Title: Saccharomyces cerevisiae OXA1 – Mitochondrial inner membrane protein OXA1 [P39952]

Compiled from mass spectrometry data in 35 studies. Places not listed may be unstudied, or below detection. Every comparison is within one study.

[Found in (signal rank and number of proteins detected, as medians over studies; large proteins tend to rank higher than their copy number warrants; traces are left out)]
* cultured cells: no. 2000 of 3800 (27 studies, middle half 1600 to 2200)

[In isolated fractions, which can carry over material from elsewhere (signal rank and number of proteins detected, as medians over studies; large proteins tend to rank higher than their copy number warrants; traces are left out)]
* cultured cells, mitochondria: no. 540 of 2800 (5 studies, 210 to 600)
* cultured cells, 3,000 g pellet: no. 740 of 3900 (1 study)
* cultured cells, 1,000 g pellet: no. 800 of 3900 (1 study)
* cultured cells, carbonate-washed membranes: no. 740 of 2900 (1 study)
* cultured cells, nucleus: no. 990 of 3300 (1 study)

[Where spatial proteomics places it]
* mitochondrion: yeast cells

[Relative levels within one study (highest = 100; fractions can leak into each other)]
* fractions of cultured cells: ER membranes, Rtn1 immunoisolation 100, carbonate-washed membranes 77, crude membranes 36, whole 22
* fractions of cultured cells: 3,000 g pellet 100, 1,000 g pellet 84, 6,000 g pellet 23

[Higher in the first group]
* ethanol vs glucose as carbon source, wild type [Saccharomyces cerevisiae cells]: 2.3-fold (n=4)

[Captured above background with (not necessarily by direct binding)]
* HA-PUB1 WT pull-down vs background control pull-down [anti-HA pull-downs from Saccharomyces cerevisiae cell lysates]: 3.5-fold (n=5)
* intermembrane space APEX vs no APEX, wild type [streptavidin pull-downs of biotinylated proteins from isolated mitochondria of Saccharomyces cerevisiae]: quantified only in WT IMS-APEX (n=4)